Hordeum vulgare Uncharacterized protein (M0UM98)

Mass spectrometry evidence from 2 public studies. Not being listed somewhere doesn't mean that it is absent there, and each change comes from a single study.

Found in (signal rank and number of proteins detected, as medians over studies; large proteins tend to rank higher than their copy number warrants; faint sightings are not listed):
* shoot [#110 of 1800 (1 study)]
* root [#600 of 1900 (1 study)]
* root tip [#1800 of 3900 (1 study)]

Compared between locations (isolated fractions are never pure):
* shoot vs root, untreated — Hordeum vulgare — 7.8× higher (n=3)